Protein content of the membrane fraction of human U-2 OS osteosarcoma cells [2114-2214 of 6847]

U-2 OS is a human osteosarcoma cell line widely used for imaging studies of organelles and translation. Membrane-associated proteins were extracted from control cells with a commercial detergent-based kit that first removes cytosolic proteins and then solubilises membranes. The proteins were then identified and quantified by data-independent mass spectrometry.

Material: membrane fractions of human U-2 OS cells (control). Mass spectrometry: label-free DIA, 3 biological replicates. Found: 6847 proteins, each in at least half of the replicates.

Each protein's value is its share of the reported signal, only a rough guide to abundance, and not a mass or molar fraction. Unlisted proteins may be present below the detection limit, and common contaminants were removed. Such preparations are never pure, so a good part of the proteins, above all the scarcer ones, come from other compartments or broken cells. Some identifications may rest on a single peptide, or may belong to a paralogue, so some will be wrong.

Gene	Description	Share (ppm)
VASN	Vasorin	60
ZNF106	Zinc finger protein 106	60
TWF2	Twinfilin-2	60
RAB3B	Ras-related protein Rab-3B	60
FUCA2	Plasma alpha-L-fucosidase	60
CLASP1	CLIP-associating protein 1	60
DPP7	Dipeptidyl peptidase 2	59
FADS1	Acyl-CoA (8-3)-desaturase	59
OXSR1	Serine/threonine-protein kinase OSR1	59
ORC4	Origin recognition complex subunit 4	59
MRPL2	Large ribosomal subunit protein uL2m	59
PREB	Guanine nucleotide-exchange factor SEC12	59
SYNGR1	Synaptogyrin-1	59
FAM114A2	Protein FAM114A2	59
DDX56	Probable ATP-dependent RNA helicase DDX56	59
GLIPR1	Glioma pathogenesis-related protein 1	59
INTS4	Integrator complex subunit 4	59
CHMP5	Charged multivesicular body protein 5	59
MPHOSPH6	M-phase phosphoprotein 6	59
NUP37	Nucleoporin Nup37	59
DDX10	Probable ATP-dependent RNA helicase DDX10	59
SCD	Stearoyl-CoA desaturase	59
SRI	Sorcin	59
POLDIP3	Polymerase delta-interacting protein 3	59
PTDSS1	Phosphatidylserine synthase 1	59
CLDN9	Claudin-9	58
CXADR	Coxsackievirus and adenovirus receptor	58
FCF1	rRNA-processing protein FCF1 homolog	58
CDKAL1	Threonylcarbamoyladenosine tRNA methylthiotransferase	58
TRMU	Mitochondrial tRNA-specific 2-thiouridylase 1	58
USO1	General vesicular transport factor p115	58
RBFA	Putative ribosome-binding factor A, mitochondrial	58
KIAA2013	Uncharacterized protein KIAA2013	58
HYPK	Huntingtin-interacting protein K	58
WARS1	Tryptophan--tRNA ligase, cytoplasmic	58
JPT1	Jupiter microtubule associated homolog 1	58
BCAT1	Branched-chain-amino-acid aminotransferase, cytosolic	58
PTPRF	Receptor-type tyrosine-protein phosphatase F	58
TARS2	Threonine--tRNA ligase, mitochondrial	58
KDELR2	ER lumen protein-retaining receptor 2	58
EXD2	Exonuclease 3'-5' domain-containing protein 2	58
PFDN6	Prefoldin subunit 6	58
STAG2	Cohesin subunit SA-2	58
BZW1	eIF5-mimic protein 2	58
CNOT10	CCR4-NOT transcription complex subunit 10	58
NIPSNAP3A	Protein NipSnap homolog 3A	58
CNTNAP1	Contactin-associated protein 1	58
GEMIN4	Gem-associated protein 4	58
MFN1	Mitofusin-1	58
NANS	N-acetylneuraminate-9-phosphate synthase	58
WDR5	WD repeat-containing protein 5	57
DCP1A	mRNA-decapping enzyme 1A	57
ARSA	Arylsulfatase A	57
GHITM	Growth hormone-inducible transmembrane protein	57
PSMC5	26S proteasome regulatory subunit 8	57
NIPBL	Nipped-B-like protein	57
PUSL1	tRNA pseudouridine synthase-like 1	57
TM9SF1	Transmembrane 9 superfamily member 1	57
KPNA3	Importin subunit alpha-4	57
IK	Protein Red	57
DDX31	ATP-dependent DNA helicase DDX31	57
MLH1	DNA mismatch repair protein Mlh1	57
SIRPA	Tyrosine-protein phosphatase non-receptor type substrate 1	57
APLP2	Amyloid beta precursor like protein 2	57
MSMO1	Methylsterol monooxygenase 1	57
APBB2	Amyloid beta precursor protein binding family B member 2	57
RAD50	DNA repair protein RAD50	57
PSMD3	26S proteasome non-ATPase regulatory subunit 3	57
NUDT1	Oxidized purine nucleoside triphosphate hydrolase	57
ANO10	Anoctamin-10	57
AMFR	E3 ubiquitin-protein ligase AMFR	57
LMNA	Prelamin-A/C	57
GNG5	Guanine nucleotide-binding protein G(I)/G(S)/G(O) subunit gamma-5	57
CNIH4	Protein cornichon homolog 4	57
RPL28	Large ribosomal subunit protein eL28	56
ARL1	ADP-ribosylation factor-like protein 1	56
MFF	Mitochondrial fission factor	56
TXNL1	Thioredoxin-like protein 1	56
RAB11FIP5	Rab11 family-interacting protein 5	56
ST13P4	Putative protein FAM10A4	56
CSK	Tyrosine-protein kinase CSK	56
ASCC3	Activating signal cointegrator 1 complex subunit 3	56
MEMO1	Protein MEMO1	56
PI4K2A	Phosphatidylinositol 4-kinase type 2-alpha	56
BCL2L1	Bcl-2-like protein 1	56
NCBP1	Nuclear cap-binding protein subunit 1	56
CNP	2',3'-cyclic-nucleotide 3'-phosphodiesterase	56
TERF2IP	Telomeric repeat-binding factor 2-interacting protein 1	56
NUDT8	Mitochondrial coenzyme A diphosphatase NUDT8	56
PLD3	5'-3' exonuclease PLD3	56
PFDN2	Prefoldin subunit 2	56
NARS1	Asparagine--tRNA ligase, cytoplasmic	56
PSMD13	26S proteasome non-ATPase regulatory subunit 13	56
CUL3	Cullin-3	56
EXOSC4	Exosome complex component RRP41	56
SEC11C	Signal peptidase complex catalytic subunit SEC11C	56
SLC25A11	Mitochondrial 2-oxoglutarate/malate carrier protein	55
NPEPPS	Puromycin-sensitive aminopeptidase	55
CHMP6	Charged multivesicular body protein 6	55
MED1	Mediator of RNA polymerase II transcription subunit 1	55
TP53I3	Quinone oxidoreductase PIG3	55